# Rattus norvegicus BTB domain containing 17 (Btbd17)

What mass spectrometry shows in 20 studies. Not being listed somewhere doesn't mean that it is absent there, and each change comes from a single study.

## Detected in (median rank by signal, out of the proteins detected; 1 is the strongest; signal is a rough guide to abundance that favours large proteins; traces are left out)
- cerebellum molecular layer [rank 660 of 5100 (1 study)]
- cerebellar white matter [rank 1300 of 4900 (1 study)]
- hippocampus [rank 1700 of 4800 (7 studies, 1100 to 2700)]
- brain [rank 1500 of 3600 (4 studies, 560 to 1900)]
- spinal cord [rank 2100 of 6700 (2 studies, 1000 to 3100)]
- visual cortex [rank 1300 of 1900 (1 study)]
- frontal cortex [rank 2300 of 5800 (2 studies, 1200 to 3400)]
- medial amygdala [rank 2000 of 4500 (1 study)]
- neocortex [rank 1800 of 3300 (1 study)]
- cerebral cortex [rank 2000 of 3900 (1 study)]

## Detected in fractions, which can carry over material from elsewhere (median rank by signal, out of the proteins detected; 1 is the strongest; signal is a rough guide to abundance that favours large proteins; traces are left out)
- brain, synaptic vesicles [rank 160 of 3200 (1 study)]

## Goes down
- hippocampus of 8.5-month-old male rats; NHE6 knockout vs wild type: 1.4x (n=7)